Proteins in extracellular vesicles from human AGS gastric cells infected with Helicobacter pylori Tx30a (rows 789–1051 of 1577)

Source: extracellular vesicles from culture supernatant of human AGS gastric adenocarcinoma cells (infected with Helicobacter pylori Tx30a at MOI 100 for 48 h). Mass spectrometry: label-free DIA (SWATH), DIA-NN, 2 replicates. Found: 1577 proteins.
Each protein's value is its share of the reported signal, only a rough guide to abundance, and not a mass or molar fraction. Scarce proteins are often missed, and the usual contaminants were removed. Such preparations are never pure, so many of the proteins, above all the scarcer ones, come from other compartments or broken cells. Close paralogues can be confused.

SSRP1 (FACT complex subunit SSRP1): 64 ppm, known location: nucleus and nucleolus; ALDH9A1 (4-trimethylaminobutyraldehyde dehydrogenase): 63 ppm, known location: cytoplasm and cytosol; MCM5 (DNA replication licensing factor MCM5): 63 ppm, known location: nucleus and chromosome; LYPLA2 (Acyl-protein thioesterase 2): 63 ppm, known location: cytoplasm; GET3 (ATPase GET3): 63 ppm, known location: cytoplasm and endoplasmic reticulum; EIF2S2 (Eukaryotic translation initiation factor 2 subunit 2): 63 ppm, known location: cytoplasm and cytosol; SCRIB (Protein scribble homolog): 63 ppm, known location: cell membrane and cell junction; RPS24 (Small ribosomal subunit protein eS24): 63 ppm, known location: cytoplasm and nucleus; PSMB9 (Proteasome subunit beta type-9): 62 ppm, known location: cytoplasm and nucleus; ACSL4 (Long-chain-fatty-acid--CoA ligase 4): 62 ppm, known location: mitochondrion and peroxisome; VPS37C (Vacuolar protein sorting-associated protein 37C): 62 ppm, known location: late endosome membrane; PSMB7 (Proteasome subunit beta type-7): 62 ppm, known location: cytoplasm and nucleus; PGM1 (Phosphoglucomutase-1): 62 ppm, known location: cytoplasm; UFL1 (E3 UFM1-protein ligase 1): 62 ppm, known location: endoplasmic reticulum and cytoplasm; RAB5C (Ras-related protein Rab-5C): 61 ppm, known location: cell membrane and early endosome membrane; UBE2D3/UBE2D2 (Ubiquitin-conjugating enzyme E2 D3): 61 ppm, known location: cell membrane and endosome membrane; SEPTIN8 (Septin-8): 61 ppm, known location: cytoplasm and cytoskeleton; DPYSL3 (Dihydropyrimidinase-related protein 3): 61 ppm, known location: cytoplasm and cell projection; METRNL (Meteorin-like protein): 61 ppm, known location: secreted; COPE (Coatomer subunit epsilon): 61 ppm, known location: cytoplasm and Golgi; STAMBP (STAM-binding protein): 61 ppm, known location: nucleus and membrane; ICAM1 (Intercellular adhesion molecule 1): 60 ppm, known location: membrane; MAT2A (S-adenosylmethionine synthase isoform type-2): 60 ppm.
SEMA3B (Semaphorin-3B): 60 ppm, known location: secreted and endoplasmic reticulum; RAB14 (Ras-related protein Rab-14): 60 ppm, known location: recycling endosome and early endosome membrane; SRRT (Serrate RNA effector molecule homolog): 60 ppm, known location: nucleus and nucleoplasm; BAIAP2L1 (BAR/IMD domain-containing adapter protein 2-like 1): 60 ppm, known location: cytoplasm and cytoskeleton; HSD17B4 (Peroxisomal multifunctional enzyme type 2): 60 ppm, known location: peroxisome; TTLL12 (Tubulin--tyrosine ligase-like protein 12): 60 ppm, known location: cytoplasm and midbody; NCBP1 (Nuclear cap-binding protein subunit 1): 60 ppm, known location: nucleus and cytoplasm; XPOT (Exportin-T): 60 ppm, known location: nucleus and cytoplasm; SPTAN1 (Spectrin alpha chain, non-erythrocytic 1): 59 ppm, known location: cytoplasm and cytoskeleton; AMIGO2 (Amphoterin-induced protein 2): 59 ppm, known location: cell membrane and nucleus; PEF1 (Peflin): 59 ppm, known location: cytoplasm and endoplasmic reticulum; MRTO4 (mRNA turnover protein 4 homolog): 59 ppm, known location: nucleus and nucleolus; DCXR (L-xylulose reductase): 59 ppm, known location: membrane; CC2D1A (Coiled-coil and C2 domain-containing protein 1A): 59 ppm, known location: cytoplasm and nucleus; ISG15 (Ubiquitin-like protein ISG15): 59 ppm, known location: cytoplasm and secreted; PEBP1 (Phosphatidylethanolamine-binding protein 1): 59 ppm, known location: cytoplasm; GAR1 (H/ACA ribonucleoprotein complex subunit 1): 59 ppm, known location: nucleus and nucleolus; GNA11 (Guanine nucleotide-binding protein subunit alpha-11): 59 ppm, known location: cell membrane and cytoplasm; PPAT (Amidophosphoribosyltransferase): 59 ppm; RNF149 (E3 ubiquitin-protein ligase RNF149): 58 ppm, known location: membrane; MINK1 (Misshapen-like kinase 1): 58 ppm, known location: cytoplasm and postsynaptic density; TIGAR (Fructose-2,6-bisphosphatase TIGAR): 58 ppm, known location: cytoplasm and nucleus; AKR7A2 (Aflatoxin B1 aldehyde reductase member 2): 58 ppm, known location: mitochondrion and Golgi.
JUP (Junction plakoglobin): 58 ppm, known location: cell junction and adherens junction; NOP58 (Nucleolar protein 58): 58 ppm, known location: nucleus and nucleolus; ARL2 (ADP-ribosylation factor-like protein 2): 58 ppm, known location: mitochondrion and cytoplasm; PSEN1 (Presenilin-1): 58 ppm, known location: endoplasmic reticulum and Golgi; UPF1 (Regulator of nonsense transcripts 1): 58 ppm, known location: cytoplasm and p-body; OLA1 (Obg-like ATPase 1): 58 ppm, known location: cytoplasm and nucleus; TOP2B (DNA topoisomerase 2-beta): 57 ppm, known location: nucleus and nucleolus; GSR (Glutathione reductase, mitochondrial): 57 ppm, known location: mitochondrion and cytoplasm; RRAS2 (Ras-related protein R-Ras2): 57 ppm, known location: cell membrane and Golgi; GPRC5A (Retinoic acid-induced protein 3): 57 ppm, known location: cell membrane and cytoplasmic vesicle membrane; MCTS1 (Malignant T-cell-amplified sequence 1): 57 ppm, known location: cytoplasm; ECM1 (Extracellular matrix protein 1): 57 ppm, known location: secreted and extracellular space; NDRG1 (Protein NDRG1): 57 ppm, known location: cytoplasm and cytosol; GSS (Glutathione synthetase): 57 ppm; PCYT2 (Ethanolamine-phosphate cytidylyltransferase): 56 ppm; ABCE1 (ATP-binding cassette sub-family E member 1): 56 ppm, known location: cytoplasm and mitochondrion; UTP4 (U3 small nucleolar RNA-associated protein 4 homolog): 56 ppm, known location: nucleus and nucleolus; HSPB1 (Heat shock protein beta-1): 56 ppm, known location: cytoplasm and nucleus; PUF60 (Poly(U)-binding-splicing factor PUF60): 56 ppm, known location: nucleus; CSNK1G3 (Casein kinase I isoform gamma-3): 56 ppm, known location: cytoplasm; APOBEC3C (DNA dC->dU-editing enzyme APOBEC-3C): 56 ppm, known location: nucleus and cytoplasm; CTNND1 (Catenin delta-1): 56 ppm, known location: cell junction and adherens junction; APP (Amyloid-beta precursor protein): 56 ppm, known location: cell membrane and membrane.
POLR2A (DNA-directed RNA polymerase II subunit RPB1): 56 ppm, known location: nucleus and cytoplasm; PMM2 (Phosphomannomutase 2): 56 ppm, known location: cytoplasm; PLEKHB2 (Pleckstrin homology domain-containing family B member 2): 55 ppm, known location: recycling endosome membrane; RRBP1 (Ribosome-binding protein 1): 55 ppm, known location: endoplasmic reticulum; YWHAH (14-3-3 protein eta): 55 ppm; SLC39A10 (Zinc transporter ZIP10): 55 ppm, known location: cell membrane and apical cell membrane; PLEKHN1 (Pleckstrin homology domain-containing family N member 1): 55 ppm, known location: cell membrane and mitochondrion; CSNK2A1/CSNK2A3 (Casein kinase II subunit alpha): 55 ppm, known location: nucleus; CAD (Multifunctional protein CAD): 55 ppm, known location: cytoplasm and nucleus; KDM1A (Lysine-specific histone demethylase 1A): 55 ppm, known location: nucleus and chromosome; OASL (2'-5'-oligoadenylate synthase-like protein): 54 ppm, known location: nucleus and nucleolus; HDGF (Hepatoma-derived growth factor): 54 ppm, known location: nucleus and cytoplasm; CLUH (Clustered mitochondria protein homolog): 54 ppm, known location: cytoplasm and cytoplasmic granule; AP3B1 (AP-3 complex subunit beta-1): 54 ppm, known location: cytoplasmic vesicle and clathrin-coated vesicle membrane; NIBAN2 (Protein Niban 2): 54 ppm, known location: cytoplasm and cytosol; MBTPS1 (Membrane-bound transcription factor site-1 protease): 54 ppm, known location: endoplasmic reticulum and Golgi; PYCR3 (Pyrroline-5-carboxylate reductase 3): 54 ppm, known location: cytoplasm; RPL32 (Large ribosomal subunit protein eL32): 54 ppm, known location: cytoplasm; CUL4B (Cullin-4B): 54 ppm, known location: cytoplasm and nucleus; USP14 (Ubiquitin carboxyl-terminal hydrolase 14): 54 ppm, known location: cytoplasm and cell membrane; SRP14 (Signal recognition particle 14 kDa protein): 54 ppm, known location: cytoplasm; IPO5 (Importin-5): 53 ppm, known location: cytoplasm and nucleus; POP1 (Ribonucleases P/MRP protein subunit POP1): 53 ppm, known location: nucleus and nucleolus.
TTYH2 (Protein tweety homolog 2): 53 ppm, known location: cell membrane; NMT1 (Glycylpeptide N-tetradecanoyltransferase 1): 53 ppm, known location: cytoplasm and cytosol; RTN3 (Reticulon-3): 53 ppm, known location: endoplasmic reticulum and Golgi; TES (Testin): 53 ppm, known location: cytoplasm and cell junction; IPO7 (Importin-7): 53 ppm, known location: cytoplasm and nucleus; GCA (Grancalcin): 53 ppm, known location: cytoplasm and cytoplasmic granule membrane; UBA3 (NEDD8-activating enzyme E1 catalytic subunit): 53 ppm; MPST (3-mercaptopyruvate sulfurtransferase): 53 ppm, known location: cytoplasm and mitochondrion; LUC7L2 (Putative RNA-binding protein Luc7-like 2): 53 ppm, known location: nucleus and nucleoplasm; CA11 (Carbonic anhydrase-related protein 11): 53 ppm, known location: secreted; PLXNA2 (Plexin-A2): 53 ppm, known location: cell membrane; PABPC1 (Polyadenylate-binding protein 1): 53 ppm, known location: cytoplasm and stress granule; SFPQ (Splicing factor, proline- and glutamine-rich): 53 ppm, known location: nucleus and cytoplasm; AFDN (Afadin): 52 ppm, known location: cell junction and adherens junction; GALNT2 (Polypeptide N-acetylgalactosaminyltransferase 2): 52 ppm, known location: Golgi and secreted; SLC12A4 (Solute carrier family 12 member 4): 52 ppm, known location: cell membrane; MMP15 (Matrix metalloproteinase-15): 52 ppm, known location: membrane; FN3KRP (Ketosamine-3-kinase): 52 ppm; SORL1 (Sortilin-related receptor): 51 ppm, known location: Golgi and endosome membrane; NPTN (Neuroplastin): 51 ppm, known location: cell membrane and postsynaptic density; SRRM2 (Serine/arginine repetitive matrix protein 2): 51 ppm, known location: nucleus; DCAF7 (DDB1- and CUL4-associated factor 7): 51 ppm, known location: cytoplasm and nucleus; PTTG1IP (Pituitary tumor-transforming gene 1 protein-interacting protein): 51 ppm, known location: membrane and cytoplasm.
ANXA1 (Annexin A1): 51 ppm, known location: nucleus and cytoplasm; AP1G1 (AP-1 complex subunit gamma-1): 51 ppm, known location: Golgi and cytoplasmic vesicle; RPL23A (Large ribosomal subunit protein uL23): 51 ppm, known location: cytoplasm and nucleus; FMNL2 (Formin-like protein 2): 51 ppm, known location: cytoplasm; ME2 (NAD-dependent malic enzyme, mitochondrial): 51 ppm, known location: mitochondrion; EFNB2 (Ephrin-B2): 51 ppm, known location: cell membrane and cell junction; TRIM25 (E3 ubiquitin/ISG15 ligase TRIM25): 51 ppm, known location: cytoplasm and stress granule; SERINC3 (Serine incorporator 3): 51 ppm, known location: cell membrane and Golgi; XRN2 (5'-3' exoribonuclease 2): 51 ppm, known location: nucleus and nucleolus; GYG1 (Glycogenin-1): 51 ppm, known location: cytoplasm and nucleus; FUCA2 (Plasma alpha-L-fucosidase): 51 ppm, known location: secreted; SCAMP3 (Secretory carrier-associated membrane protein 3): 50 ppm, known location: membrane; ESD (S-formylglutathione hydrolase): 50 ppm, known location: cytoplasm and cytoplasmic vesicle; CHMP3 (Charged multivesicular body protein 3): 50 ppm, known location: cytoplasm and cytosol; SNRNP40 (U5 small nuclear ribonucleoprotein 40 kDa protein): 50 ppm, known location: nucleus; UGGT1 (UDP-glucose:glycoprotein glucosyltransferase 1): 50 ppm, known location: endoplasmic reticulum; MMP7 (Matrilysin): 50 ppm, known location: secreted and extracellular space; GLB1 (Beta-galactosidase): 50 ppm, known location: lysosome and cytoplasm; CRYZ (Quinone oxidoreductase): 50 ppm, known location: cytoplasm; STK24 (Serine/threonine-protein kinase 24): 50 ppm, known location: cytoplasm and nucleus; ECHDC1 (Ethylmalonyl-CoA decarboxylase): 50 ppm, known location: cytoplasm and cytosol; TXNDC5 (Thioredoxin domain-containing protein 5): 50 ppm, known location: endoplasmic reticulum; SUB1 (Activated RNA polymerase II transcriptional coactivator p15): 50 ppm, known location: nucleus.
ILF2 (Interleukin enhancer-binding factor 2): 50 ppm, known location: nucleus and nucleolus; PSMG2 (Proteasome assembly chaperone 2): 49 ppm, known location: nucleus; RTN4 (Reticulon-4): 49 ppm, known location: endoplasmic reticulum and cell membrane; BAG6 (Large proline-rich protein BAG6): 49 ppm, known location: cytoplasm and cytosol; ANXA5 (Annexin A5): 49 ppm, detected in 1 of 2; SNX18 (Sorting nexin-18): 49 ppm, known location: endomembrane system and endosome membrane; CLTB (Clathrin light chain B): 49 ppm, known location: cytoplasmic vesicle membrane and membrane; PNKP (Bifunctional polynucleotide phosphatase/kinase): 49 ppm, known location: nucleus and chromosome; CNOT1 (CCR4-NOT transcription complex subunit 1): 49 ppm, known location: cytoplasm and p-body; PCDH1 (Protocadherin-1): 49 ppm, known location: cell junction and cell membrane; NAP1L1 (Nucleosome assembly protein 1-like 1): 49 ppm, known location: nucleus and melanosome; KIAA1328 (Protein hinderin): 49 ppm; SNAP23 (Synaptosomal-associated protein 23): 49 ppm, known location: cell membrane and synapse; ADD1 (Alpha-adducin): 49 ppm, known location: cytoplasm and cytoskeleton; PFKL (ATP-dependent 6-phosphofructokinase, liver type): 49 ppm, known location: cytoplasm; USP7 (Ubiquitin carboxyl-terminal hydrolase 7): 49 ppm, known location: nucleus and cytoplasm; ATP5F1B (ATP synthase F(1) complex subunit beta, mitochondrial): 48 ppm, known location: mitochondrion; GOT2 (Aspartate aminotransferase, mitochondrial): 48 ppm, known location: mitochondrion and cell membrane; PRDX5 (Peroxiredoxin-5, mitochondrial): 48 ppm, known location: mitochondrion and cytoplasm; SSBP1 (Single-stranded DNA-binding protein, mitochondrial): 48 ppm, known location: mitochondrion; MDH2 (Malate dehydrogenase, mitochondrial): 48 ppm, known location: mitochondrion; PURA (Transcriptional activator protein Pur-alpha): 48 ppm, known location: nucleus; LGMN (Legumain): 48 ppm, known location: lysosome.
EIF3I (Eukaryotic translation initiation factor 3 subunit I): 48 ppm, known location: cytoplasm; CSTF1 (Cleavage stimulation factor subunit 1): 48 ppm, known location: nucleus; CASP6 (Caspase-6): 48 ppm, known location: cytoplasm and nucleus; WDR6 (tRNA (34-2'-O)-methyltransferase regulator WDR6): 48 ppm, known location: cytoplasm; KHDRBS1 (KH domain-containing, RNA-binding, signal transduction-associated protein 1): 48 ppm, known location: nucleus and cytoplasm; CAPZB (F-actin-capping protein subunit beta): 48 ppm, known location: cytoplasm and cytoskeleton; LTBP4 (Latent-transforming growth factor beta-binding protein 4): 47 ppm, known location: secreted and extracellular space; OPA1 (Dynamin-like GTPase OPA1, mitochondrial): 47 ppm, known location: mitochondrion; TAGLN (Transgelin): 47 ppm, known location: cytoplasm; PHF5A (PHD finger-like domain-containing protein 5A): 47 ppm, known location: nucleus; SUPT16H (FACT complex subunit SPT16): 47 ppm, known location: nucleus and chromosome; DEK (Protein DEK): 47 ppm, known location: nucleus; EXOSC2 (Exosome complex component RRP4): 47 ppm, known location: cytoplasm and nucleus; EXT1 (Exostosin-1): 47 ppm, known location: Golgi and endoplasmic reticulum; RPA1 (Replication protein A 70 kDa DNA-binding subunit): 47 ppm, known location: nucleus and pml body; LRRC1 (Leucine-rich repeat-containing protein 1): 47 ppm, known location: cytoplasm and membrane; ZDHHC5 (Palmitoyltransferase ZDHHC5): 47 ppm, known location: cell membrane and synapse; HSPA9 (Stress-70 protein, mitochondrial): 46 ppm, known location: mitochondrion and nucleus; PCDH7 (Protocadherin-7): 46 ppm, known location: cell membrane; NAE1 (NEDD8-activating enzyme E1 regulatory subunit): 46 ppm, known location: cell membrane; DNM1L (Dynamin-1-like protein): 46 ppm, known location: cytoplasm and cytosol; UBTD1 (Ubiquitin domain-containing protein 1): 46 ppm; VPS25 (Vacuolar protein-sorting-associated protein 25): 46 ppm, known location: cytoplasm and endosome membrane.
NME2P1 (Putative nucleoside diphosphate kinase): 46 ppm; MYO1B (Unconventional myosin-Ib): 46 ppm; SCARB1 (Scavenger receptor class B member 1): 46 ppm, known location: cell membrane and membrane; COPZ1 (Coatomer subunit zeta-1): 46 ppm, known location: cytoplasm and Golgi; HEXA (Beta-hexosaminidase subunit alpha): 46 ppm, known location: lysosome; CHPF (Chondroitin sulfate synthase 2): 46 ppm, known location: Golgi and cytoplasm; PARP1 (Poly [ADP-ribose] polymerase 1): 46 ppm, known location: chromosome and nucleus; SERPINB6 (Serpin B6): 46 ppm, known location: cytoplasm; THOC5 (THO complex subunit 5): 46 ppm, known location: nucleus and cytoplasm; FLOT1 (Flotillin-1): 46 ppm, known location: cell membrane and endosome; SEC23B (Protein transport protein Sec23B): 45 ppm, known location: cytoplasmic vesicle and copii-coated vesicle membrane; B4GALT5 (Beta-1,4-galactosyltransferase 5): 45 ppm, detected in 1 of 2, known location: Golgi; METTL1 (tRNA (guanine-N(7)-)-methyltransferase): 45 ppm, known location: nucleus; RAP1A (Ras-related protein Rap-1A): 45 ppm, known location: cell membrane and cytoplasm; GLA (Alpha-galactosidase A): 45 ppm, known location: lysosome; PFKM (ATP-dependent 6-phosphofructokinase, muscle type): 45 ppm, known location: cytoplasm; GAS6 (Growth arrest-specific protein 6): 45 ppm, known location: secreted; USP9X (Ubiquitin carboxyl-terminal hydrolase 9X): 45 ppm, known location: cytoplasm and cytosol; RAB13 (Ras-related protein Rab-13): 45 ppm, known location: cell membrane and cytoplasmic vesicle membrane; RRM1 (Ribonucleoside-diphosphate reductase large subunit): 45 ppm, known location: cytoplasm; TWF1 (Twinfilin-1): 45 ppm, known location: cytoplasm and cytoskeleton; EPHA4 (Ephrin type-A receptor 4): 45 ppm, known location: cell membrane and cell projection; NAPA (Alpha-soluble NSF attachment protein): 45 ppm, known location: cell membrane.
RRP9 (U3 small nucleolar RNA-interacting protein 2): 44 ppm, known location: nucleus and nucleolus; ADSS2 (Adenylosuccinate synthetase isozyme 2): 44 ppm, known location: cytoplasm and mitochondrion; PTPN11 (Tyrosine-protein phosphatase non-receptor type 11): 44 ppm, known location: cytoplasm and nucleus; RECQL (ATP-dependent DNA helicase Q1): 44 ppm, known location: nucleus; PRAG1 (Inactive tyrosine-protein kinase PRAG1): 44 ppm, known location: cytoplasm and cell junction; ILF3 (Interleukin enhancer-binding factor 3): 44 ppm, known location: nucleus and nucleolus; RANGAP1 (Ran GTPase-activating protein 1): 44 ppm, known location: cytoplasm and nucleus; APEX1 (DNA repair nuclease/redox regulator APEX1): 44 ppm, known location: nucleus and nucleolus; EPHB4 (Ephrin type-B receptor 4): 44 ppm, known location: cell membrane; TRMT61A (tRNA (adenine(58)-N(1))-methyltransferase catalytic subunit TRMT61A): 44 ppm, known location: nucleus; UCHL3 (Ubiquitin carboxyl-terminal hydrolase isozyme L3): 44 ppm, known location: cytoplasm; ZC3HAV1 (Zinc finger CCCH-type antiviral protein 1): 44 ppm, known location: cytoplasm and nucleus; NUP43 (Nucleoporin Nup43): 44 ppm, known location: chromosome and centromere; DDX23 (Probable ATP-dependent RNA helicase DDX23): 44 ppm, known location: nucleus and chromosome; YIPF6 (Protein YIPF6): 43 ppm, known location: Golgi; KPNA6 (Importin subunit alpha-7): 43 ppm; ABCF1 (ATP-binding cassette sub-family F member 1): 43 ppm, known location: cytoplasm and nucleus; ATP9A (Probable phospholipid-transporting ATPase IIA): 43 ppm, known location: early endosome membrane and recycling endosome membrane; CUL4A (Cullin-4A): 43 ppm; SURF4 (Surfeit locus protein 4): 43 ppm, known location: endoplasmic reticulum and Golgi; RPL35 (Large ribosomal subunit protein uL29): 43 ppm, known location: cytoplasm; SORT1 (Sortilin): 43 ppm, known location: Golgi and endosome membrane; CD44 (CD44 antigen): 43 ppm, known location: cell membrane and cell projection.
RHOG (Rho-related GTP-binding protein RhoG): 43 ppm, known location: cell membrane; PTPRK (Receptor-type tyrosine-protein phosphatase kappa): 43 ppm, known location: cell junction and adherens junction; CHMP4C (Charged multivesicular body protein 4c): 43 ppm, known location: cytoplasm and cytosol; FLOT2 (Flotillin-2): 42 ppm, known location: cell membrane and membrane; LAP3 (Cytosol aminopeptidase): 42 ppm, known location: cytoplasm; TPT1 (Translationally-controlled tumor protein): 42 ppm, known location: cytoplasm; ILKAP (Integrin-linked kinase-associated serine/threonine phosphatase 2C): 42 ppm, known location: cytoplasm; NT5C2 (Cytosolic purine 5'-nucleotidase): 42 ppm, known location: cytoplasm and cytosol; HNRNPUL2 (Heterogeneous nuclear ribonucleoprotein U-like protein 2): 42 ppm, known location: nucleus; TBCD (Tubulin-specific chaperone D): 42 ppm, known location: cell junction and tight junction; VIL1 (Villin-1): 42 ppm, known location: cytoplasm and cytoskeleton; SEC16A (Protein transport protein Sec16A): 42 ppm, known location: endoplasmic reticulum and Golgi; USP10 (Ubiquitin carboxyl-terminal hydrolase 10): 42 ppm, known location: cytoplasm and nucleus; ACAT1 (Acetyl-CoA acetyltransferase, mitochondrial): 42 ppm, known location: mitochondrion; MSLN (Mesothelin): 42 ppm, known location: cell membrane and Golgi; AGO2 (Protein argonaute-2): 42 ppm, known location: cytoplasm and p-body; CXADR (Coxsackievirus and adenovirus receptor): 42 ppm, known location: cell membrane and basolateral cell membrane; QTRT1 (Queuine tRNA-ribosyltransferase catalytic subunit 1): 42 ppm, known location: cytoplasm and mitochondrion; SEC22B (Vesicle-trafficking protein SEC22b): 41 ppm, known location: endoplasmic reticulum and Golgi; ALDH16A1 (Aldehyde dehydrogenase family 16 member A1): 41 ppm; CSNK1A1 (Casein kinase I isoform alpha): 41 ppm, known location: cytoplasm and cytoskeleton; AP2A2 (AP-2 complex subunit alpha-2): 41 ppm, known location: cell membrane and membrane; NUP98 (Nuclear pore complex protein Nup98-Nup96): 41 ppm, known location: nucleus and nuclear pore complex.
FLII (Protein flightless-1 homolog): 41 ppm, known location: nucleus and cytoplasm; XPNPEP1 (Xaa-Pro aminopeptidase 1): 41 ppm, known location: cytoplasm and cytosol; KRAS (GTPase KRas): 41 ppm, known location: cell membrane and endomembrane system; LTBP1 (Latent-transforming growth factor beta-binding protein 1): 41 ppm, known location: secreted and extracellular space; HSPH1 (Heat shock protein 105 kDa): 41 ppm, known location: cytoplasm; EXOSC4 (Exosome complex component RRP41): 40 ppm, known location: cytoplasm and nucleus; MTREX (Exosome RNA helicase MTR4): 40 ppm, known location: nucleus and nucleoplasm; VPS18 (Vacuolar protein sorting-associated protein 18 homolog): 40 ppm, known location: late endosome membrane and lysosome; AIMP1 (Aminoacyl tRNA synthase complex-interacting multifunctional protein 1): 40 ppm, known location: nucleus and cytoplasm; MYO10 (Unconventional myosin-X): 40 ppm, known location: cytoplasm and cytosol.